**Protein-lysine N-methyltransferase CG9643 (CG9643), Drosophila melanogaster**

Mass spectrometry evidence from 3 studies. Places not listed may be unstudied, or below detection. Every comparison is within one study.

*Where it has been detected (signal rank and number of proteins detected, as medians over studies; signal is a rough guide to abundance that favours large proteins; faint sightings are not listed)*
• whole body	rank 1600 of 3100 (1 study)
• S2R+ cells	rank 2200 of 4200 (1 study)

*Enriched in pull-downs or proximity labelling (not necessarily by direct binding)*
• NeutrAvidin pull-downs of biotinylated proteins from fat body of Drosophila melanogaster larvae 6 h after wing imaginal disc ablation; cytosolic V5-TurboID vs lacZ without TurboID: quantified only in cytosolic V5-TurboID (n=3)
• NeutrAvidin pull-downs of biotinylated proteins from fat body of Drosophila melanogaster larvae 0 h after wing imaginal disc ablation; cytosolic V5-TurboID vs lacZ without TurboID: quantified only in cytosolic V5-TurboID (n=3)
• NeutrAvidin pull-downs of biotinylated proteins from fat body of non-ablated Drosophila melanogaster larvae, sampled at the 0 h time point; cytosolic V5-TurboID vs lacZ without TurboID: quantified only in cytosolic V5-TurboID (n=3)